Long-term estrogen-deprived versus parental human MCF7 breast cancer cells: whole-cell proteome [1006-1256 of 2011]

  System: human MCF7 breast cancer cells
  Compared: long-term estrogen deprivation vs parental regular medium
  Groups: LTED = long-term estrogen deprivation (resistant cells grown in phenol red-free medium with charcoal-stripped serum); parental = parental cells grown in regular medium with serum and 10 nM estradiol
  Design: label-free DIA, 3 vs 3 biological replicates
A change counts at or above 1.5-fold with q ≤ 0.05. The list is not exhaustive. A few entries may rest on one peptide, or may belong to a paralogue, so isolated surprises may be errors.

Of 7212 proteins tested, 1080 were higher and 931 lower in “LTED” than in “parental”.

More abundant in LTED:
Symbol,Name,Factor,Consistent replicates
LACTB,"Serine beta-lactamase-like protein LACTB, mitochondrial",2×,3/3
PFN2,Profilin-2,2×,3/3
MAGI1,"Membrane-associated guanylate kinase, WW and PDZ domain-containing protein 1",2×,3/3
CTBP1,C-terminal-binding protein 1,2×,3/3
DALRD3,DALR anticodon-binding domain-containing protein 3,2×,3/3
ACOX3,Peroxisomal acyl-coenzyme A oxidase 3,2×,3/3
NR1H2,Oxysterols receptor LXR-beta,2×,3/3
DIP2B,Disco-interacting protein 2 homolog B,2×,3/3
MYL6B,Myosin light chain 6B,2×,3/3
OPTC,Opticin,2×,3/3
CXorf38,Uncharacterized protein CXorf38,2×,3/3
ORMDL1,ORM1-like protein 1,2×,3/3
NEO1,Neogenin,2×,3/3
FKBP3,Peptidyl-prolyl cis-trans isomerase FKBP3,2×,3/3
FAM169A,Soluble lamin-associated protein of 75 kDa,2×,3/3
KBTBD2,Kelch repeat and BTB domain-containing protein 2,2×,3/3
NCAM2,Neural cell adhesion molecule 2,2×,3/3
HRAS,GTPase HRas,2×,3/3
RAF1,RAF proto-oncogene serine/threonine-protein kinase,2×,3/3
TRIM32,E3 ubiquitin-protein ligase TRIM32,2×,3/3
MAOA,Amine oxidase [flavin-containing] A,2×,3/3
DMAC1,Distal membrane-arm assembly complex protein 1,2×,3/3
NMRAL1,NmrA-like family domain-containing protein 1,2×,3/3
TJAP1,Tight junction-associated protein 1,2×,3/3
BET1,BET1 homolog,2×,3/3
TAOK3,Serine/threonine-protein kinase TAO3,2×,3/3
CD44,CD44 antigen,2×,3/3
XPNPEP1,Xaa-Pro aminopeptidase 1,2×,3/3
ZFHX3,Zinc finger homeobox protein 3,2×,3/3
SIRT5,"NAD-dependent protein deacylase sirtuin-5, mitochondrial",2×,3/3
NRCAM,Neuronal cell adhesion molecule,2×,3/3
LASP1,LIM and SH3 domain protein 1,2×,3/3
RAB4B,Ras-related protein Rab-4B,2×,3/3
F8A1,40-kDa huntingtin-associated protein,2×,3/3
STXBP1,Syntaxin-binding protein 1,2×,3/3
ATP11C,Phospholipid-transporting ATPase IG,2×,3/3
ITGB4,Integrin beta-4,2×,3/3
UBP1,Upstream-binding protein 1,1.9×,3/3
PHLDA3,Pleckstrin homology-like domain family A member 3,1.9×,3/3
MPP7,MAGUK p55 subfamily member 7,1.9×,3/3
PHF1,PHD finger protein 1,1.9×,3/3
RNF168,E3 ubiquitin-protein ligase RNF168,1.9×,3/3
GLTP,Glycolipid transfer protein,1.9×,3/3
MAN2A2,Alpha-mannosidase 2x,1.9×,3/3
GGCT,Gamma-glutamylcyclotransferase,1.9×,3/3
EMD,Emerin,1.9×,3/3
GARS1,Glycine--tRNA ligase,1.9×,3/3
H6PD,GDH/6PGL endoplasmic bifunctional protein,1.9×,3/3
HYDIN,Hydrocephalus-inducing protein homolog,1.9×,3/3
LHPP,Phospholysine phosphohistidine inorganic pyrophosphate phosphatase,1.9×,3/3
DYNC2H1,Cytoplasmic dynein 2 heavy chain 1,1.9×,3/3
RARS2,"Probable arginine--tRNA ligase, mitochondrial",1.9×,3/3
SH3YL1,SH3 domain-containing YSC84-like protein 1,1.9×,3/3
PPCDC,Phosphopantothenoylcysteine decarboxylase,1.9×,3/3
ADGRG6,Adhesion G-protein coupled receptor G6,1.9×,3/3
ABCA3,Phospholipid-transporting ATPase ABCA3,1.9×,3/3
EHD4,EH domain-containing protein 4,1.9×,3/3
SLC25A13,"Electrogenic aspartate/glutamate antiporter SLC25A13, mitochondrial",1.9×,3/3
SDR39U1,Epimerase family protein SDR39U1,1.9×,3/3
UNC13B,Protein unc-13 homolog B,1.9×,3/3
UBAC2,Ubiquitin-associated domain-containing protein 2,1.9×,3/3
TUSC3,Dolichyl-diphosphooligosaccharide--protein glycosyltransferase subunit TUSC3,1.9×,3/3
ADAP1,Arf-GAP with dual PH domain-containing protein 1,1.9×,3/3
CCDC167,Coiled-coil domain-containing protein 167,1.9×,3/3
CDR2L,Cerebellar degeneration-related protein 2-like,1.9×,3/3
DOCK5,Dedicator of cytokinesis protein 5,1.9×,3/3
PIGG,"GPI ethanolamine phosphate transferase 2, catalytic subunit",1.9×,3/3
ZNF385A,Zinc finger protein 385A,1.9×,3/3
IRAK4,Interleukin-1 receptor-associated kinase 4,1.9×,3/3
MAZ,Myc-associated zinc finger protein,1.9×,3/3
B3GLCT,"Beta-1,3-glucosyltransferase",1.9×,3/3
QDPR,Dihydropteridine reductase,1.9×,3/3
NAT1,Arylamine N-acetyltransferase 1,1.9×,3/3
ARB2A,Cotranscriptional regulator ARB2A,1.9×,3/3
XPOT,Exportin-T,1.9×,3/3
SYS1,Protein SYS1 homolog,1.9×,3/3
ARMT1,Damage-control phosphatase ARMT1,1.9×,3/3
FERMT2,Fermitin family homolog 2,1.9×,3/3
CBR1,Carbonyl reductase [NADPH] 1,1.9×,3/3
HSD17B12,Very-long-chain 3-oxoacyl-CoA reductase,1.9×,3/3
GNAS,Guanine nucleotide-binding protein G(s) subunit alpha isoforms XLas,1.9×,3/3
PLEKHG2,Pleckstrin homology domain-containing family G member 2,1.9×,3/3
ATP6AP2,Renin receptor,1.9×,3/3
SLC30A9,"Proton-coupled zinc antiporter SLC30A9, mitochondrial",1.9×,3/3
DTX3,Probable E3 ubiquitin-protein ligase DTX3,1.9×,3/3
KRAS,GTPase KRas,1.9×,3/3
RAPGEF1,Rap guanine nucleotide exchange factor 1,1.9×,3/3
FBXW5,F-box/WD repeat-containing protein 5,1.9×,3/3
SRCIN1,SRC kinase signaling inhibitor 1,1.9×,3/3
FANCD2,Fanconi anemia group D2 protein,1.9×,3/3
PARVA,Alpha-parvin,1.9×,3/3
ACAT2,"Acetyl-CoA acetyltransferase, cytosolic",1.9×,3/3
ANTXR1,Anthrax toxin receptor 1,1.9×,3/3
RAB5A,Ras-related protein Rab-5A,1.9×,3/3
QNG1,Queuosine 5'-phosphate N-glycosylase/hydrolase,1.9×,3/3
ORMDL3,ORM1-like protein 3,1.9×,3/3
RNF41,E3 ubiquitin-protein ligase NRDP1,1.9×,3/3
HTT,Huntingtin,1.9×,3/3
STX18,Syntaxin-18,1.9×,3/3
ZNF865,Zinc finger protein 865,1.9×,3/3
RBPJ,Recombining binding protein suppressor of hairless,1.9×,3/3
POFUT2,GDP-fucose protein O-fucosyltransferase 2,1.9×,3/3
PARP16,Protein mono-ADP-ribosyltransferase PARP16,1.9×,3/3
AUH,"Methylglutaconyl-CoA hydratase, mitochondrial",1.9×,3/3
CAMK1,Calcium/calmodulin-dependent protein kinase type 1,1.9×,3/3
RMND1,Required for meiotic nuclear division protein 1 homolog,1.9×,3/3
INPP5K,Inositol polyphosphate 5-phosphatase K,1.9×,3/3
C11orf54,Ester hydrolase C11orf54,1.9×,3/3
TANGO2,Transport and Golgi organization protein 2 homolog,1.9×,3/3
RAP2C,Ras-related protein Rap-2c,1.9×,3/3
GLUD1,"Glutamate dehydrogenase 1, mitochondrial",1.9×,3/3
LMBRD2,G-protein coupled receptor-associated protein LMBRD2,1.9×,3/3
TCEA2,Transcription elongation factor A protein 2,1.9×,3/3
LPCAT3,Lysophospholipid acyltransferase 5,1.9×,3/3
THUMPD3,tRNA (guanine(6)-N(2))-methyltransferase THUMP3,1.9×,3/3
CDK5RAP2,CDK5 regulatory subunit-associated protein 2,1.9×,3/3
UPRT,Uracil phosphoribosyltransferase homolog,1.9×,3/3
CORO2A,Coronin-2A,1.9×,3/3
TMEM97,Sigma intracellular receptor 2,1.9×,3/3
RBKS,Ribokinase,1.8×,3/3
SYK,Tyrosine-protein kinase SYK,1.8×,3/3
SLC2A10,"Solute carrier family 2, facilitated glucose transporter member 10",1.8×,3/3
MAN2B2,Epididymis-specific alpha-mannosidase,1.8×,3/3
G6PD,Glucose-6-phosphate 1-dehydrogenase,1.8×,3/3
CDS1,Phosphatidate cytidylyltransferase 1,1.8×,3/3

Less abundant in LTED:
Symbol,Name,Factor,Consistent replicates
RARA,Retinoic acid receptor alpha,1.8×,3/3
ZBTB8OS,Protein archease,1.8×,3/3
MCM10,Protein MCM10 homolog,1.8×,3/3
SIL1,Nucleotide exchange factor SIL1,1.8×,3/3
MTSS2,Protein MTSS 2,1.8×,3/3
DHX37,Probable ATP-dependent RNA helicase DHX37,1.8×,3/3
BRAT1,Integrator complex assembly factor BRAT1,1.8×,3/3
TBCA,Tubulin-specific chaperone A,1.8×,3/3
PNKD,Probable thioesterase PNKD,1.8×,3/3
ANAPC7,Anaphase-promoting complex subunit 7,1.8×,3/3
GADD45GIP1,Large ribosomal subunit protein mL64,1.8×,3/3
ISOC1,Isochorismatase domain-containing protein 1,1.8×,3/3
PPIF,"Peptidyl-prolyl cis-trans isomerase F, mitochondrial",1.8×,3/3
UTP18,U3 small nucleolar RNA-associated protein 18 homolog,1.8×,3/3
AP1S2,AP-1 complex subunit sigma-2,1.8×,3/3
EPM2A,"Laforin, isoform 9",1.8×,3/3
MEAK7,MTOR-associated protein MEAK7,1.8×,3/3
OGFOD1,Prolyl 3-hydroxylase OGFOD1,1.8×,3/3
UPF3A,Regulator of nonsense transcripts 3A,1.8×,3/3
SRPK1,SRSF protein kinase 1,1.8×,3/3
BAIAP2,BAR/IMD domain-containing adapter protein 2,1.8×,3/3
COMTD1,Catechol O-methyltransferase domain-containing protein 1,1.8×,3/3
HSPA12A,Heat shock 70 kDa protein 12A,1.8×,3/3
EPN2,Epsin-2,1.8×,3/3
RCL1,RNA 3'-terminal phosphate cyclase-like protein,1.8×,3/3
NOB1,RNA-binding protein NOB1,1.8×,3/3
AMPD2,AMP deaminase 2,1.8×,3/3
KBTBD6,Kelch repeat and BTB domain-containing protein 6,1.8×,3/3
RBFA,"Putative ribosome-binding factor A, mitochondrial",1.8×,3/3
PIGO,"GPI ethanolamine phosphate transferase 3, catalytic subunit",1.8×,3/3
DUSP23,Dual specificity protein phosphatase 23,1.8×,3/3
NFS1,Cysteine desulfurase,1.8×,3/3
LDHD,"Probable D-lactate dehydrogenase, mitochondrial",1.8×,3/3
JPT1,Jupiter microtubule associated homolog 1,1.8×,3/3
EEF1AKMT4,EEF1A lysine methyltransferase 4,1.8×,3/3
PLXNB2,Plexin-B2,1.8×,3/3
MAPK8,Mitogen-activated protein kinase 8,1.8×,3/3
YAF2,YY1-associated factor 2,1.8×,3/3
ZNRF1,E3 ubiquitin-protein ligase ZNRF1,1.8×,3/3
CAP2,Adenylyl cyclase-associated protein 2,1.8×,3/3
NOP16,Nucleolar protein 16,1.8×,3/3
C1orf122,Uncharacterized protein C1orf122,1.8×,3/3
LIMD1,LIM domain-containing protein 1,1.8×,3/3
RRP7A,Ribosomal RNA-processing protein 7 homolog A,1.8×,3/3
PHTF2,Protein PHTF2,1.8×,3/3
HECW2,E3 ubiquitin-protein ligase HECW2,1.8×,3/3
TCTN3,Tectonic-3,1.8×,3/3
FOCAD,Focadhesin,1.8×,3/3
DPH5,Diphthine methyl ester synthase,1.8×,3/3
CRCP,DNA-directed RNA polymerase III subunit RPC9,1.8×,3/3
GALE,UDP-glucose 4-epimerase,1.8×,3/3
OTUD4,OTU domain-containing protein 4,1.8×,3/3
GSN,Gelsolin,1.8×,3/3
MTFMT,"Methionyl-tRNA formyltransferase, mitochondrial",1.8×,3/3
AGA,N(4)-(beta-N-acetylglucosaminyl)-L-asparaginase,1.8×,3/3
SNX17,Sorting nexin-17,1.8×,3/3
CCNB1,G2/mitotic-specific cyclin-B1,1.8×,3/3
GPATCH4,G patch domain-containing protein 4,1.8×,3/3
CEP43,Centrosomal protein 43,1.8×,3/3
HOMER1,Homer protein homolog 1,1.8×,3/3
ABCF2,ATP-binding cassette sub-family F member 2,1.8×,3/3
USP36,Ubiquitin carboxyl-terminal hydrolase 36,1.8×,3/3
PKP3,Plakophilin-3,1.8×,3/3
C1orf174,UPF0688 protein C1orf174,1.8×,3/3
OBI1,ORC ubiquitin ligase 1,1.8×,3/3
UBE2O,(E3-independent) E2 ubiquitin-conjugating enzyme,1.8×,3/3
PUS1,Pseudouridylate synthase 1 homolog,1.8×,3/3
UBE2R2,Ubiquitin-conjugating enzyme E2 R2,1.8×,3/3
TSR1,Pre-rRNA-processing protein TSR1 homolog,1.8×,3/3
TNIP1,TNFAIP3-interacting protein 1,1.8×,3/3
TACC2,Transforming acidic coiled-coil-containing protein 2,1.8×,3/3
GALK1,Galactokinase,1.8×,3/3
GLS,"Glutaminase kidney isoform, mitochondrial",1.8×,3/3
TNFRSF10A,Tumor necrosis factor receptor superfamily member 10A,1.8×,3/3
C9orf40,Uncharacterized protein C9orf40,1.8×,3/3
QTRT1,Queuine tRNA-ribosyltransferase catalytic subunit 1,1.8×,3/3
CFAP36,Cilia- and flagella-associated protein 36,1.8×,3/3
DAXX,Death domain-associated protein 6,1.8×,3/3
TRAP1,"Heat shock protein 75 kDa, mitochondrial",1.8×,3/3
FOXJ2,Forkhead box protein J2,1.7×,3/3
REPIN1,DNA-binding protein REPIN1,1.7×,3/3
JMY,Junction-mediating and -regulatory protein,1.7×,3/3
KBTBD7,Kelch repeat and BTB domain-containing protein 7,1.7×,3/3
ALG6,"Dolichyl pyrophosphate Man9GlcNAc2 alpha-1,3-glucosyltransferase",1.7×,3/3
MRPL54,Large ribosomal subunit protein mL54,1.7×,3/3
BNIP3,BCL2/adenovirus E1B 19 kDa protein-interacting protein 3,1.7×,3/3
ABCE1,ATP-binding cassette sub-family E member 1,1.7×,3/3
CHAC2,Glutathione-specific gamma-glutamylcyclotransferase 2,1.7×,3/3
NLN,"Neurolysin, mitochondrial",1.7×,3/3
SIAE,Sialate O-acetylesterase,1.7×,3/3
UBE2S,Ubiquitin-conjugating enzyme E2 S,1.7×,3/3
NDUFV3,"NADH dehydrogenase [ubiquinone] flavoprotein 3, mitochondrial",1.7×,3/3
KLF16,Krueppel-like factor 16,1.7×,3/3
MRPL52,Large ribosomal subunit protein mL52,1.7×,3/3
UQCRQ,Cytochrome b-c1 complex subunit 8,1.7×,3/3
TCF25,Ribosome quality control complex subunit TCF25,1.7×,3/3
NOL8,Nucleolar protein 8,1.7×,3/3
PDIA6,Protein disulfide-isomerase A6,1.7×,3/3
SUGT1,Protein SGT1 homolog,1.7×,3/3
PINX1,PIN2/TERF1-interacting telomerase inhibitor 1,1.7×,3/3
TRMT1,tRNA (guanine(26)-N(2))-dimethyltransferase,1.7×,3/3
UQCRFS1,"Cytochrome b-c1 complex subunit Rieske, mitochondrial",1.7×,3/3
FSAF1,40S small subunit processome assembly factor 1,1.7×,3/3
PDCD2L,Programmed cell death protein 2-like,1.7×,3/3
NAF1,H/ACA ribonucleoprotein complex non-core subunit NAF1,1.7×,3/3
SDAD1,Protein SDA1 homolog,1.7×,3/3
NECTIN1,Nectin-1,1.7×,3/3
CCDC86,Coiled-coil domain-containing protein 86,1.7×,3/3
WDR55,WD repeat-containing protein 55,1.7×,3/3
POM121C,Nuclear envelope pore membrane protein POM 121C,1.7×,3/3
UBE3C,Ubiquitin-protein ligase E3C,1.7×,3/3
CACUL1,CDK2-associated and cullin domain-containing protein 1,1.7×,3/3
DNAAF10,Dynein axonemal assembly factor 10,1.7×,3/3
CDC27,Cell division cycle protein 27 homolog,1.7×,3/3
FTSJ3,pre-rRNA 2'-O-ribose RNA methyltransferase FTSJ3,1.7×,3/3
UBTD2,Ubiquitin domain-containing protein 2,1.7×,3/3
SLX9,Ribosome biogenesis protein SLX9 homolog,1.7×,3/3
WWOX,WW domain-containing oxidoreductase,1.7×,3/3
BTF3,Transcription factor BTF3,1.7×,3/3
MTHFD2,"Bifunctional methylenetetrahydrofolate dehydrogenase/cyclohydrolase, mitochondrial",1.7×,3/3
DNAJB6,DnaJ homolog subfamily B member 6,1.7×,3/3
CDCA2,Cell division cycle-associated protein 2,1.7×,3/3
POLR1G,DNA-directed RNA polymerase I subunit RPA34,1.7×,3/3
DGKH,Diacylglycerol kinase eta,1.7×,3/3
CD81,CD81 antigen,1.7×,3/3
GABARAPL2,Gamma-aminobutyric acid receptor-associated protein-like 2,1.7×,3/3